# Aspartyl-threonine

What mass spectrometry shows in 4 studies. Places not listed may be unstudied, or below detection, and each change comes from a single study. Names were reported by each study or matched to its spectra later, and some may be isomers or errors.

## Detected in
cultured cells (Eggerthella lenta): 1 study
cultured cells (Fusobacterium nucleatum): 1 study
intestinal lumen (Homo sapiens): 1 study
stool (Homo sapiens): 1 study
urine (Homo sapiens): 1 study
cecal contents (Mus musculus): 1 study
cecal contents (Mus musculus with Eggerthella lenta): 1 study
large intestine contents (Mus musculus): 1 study
large intestine contents (Mus musculus with Eggerthella lenta): 1 study
small intestine contents (Mus musculus): 1 study
small intestine contents (Mus musculus with Eggerthella lenta): 1 study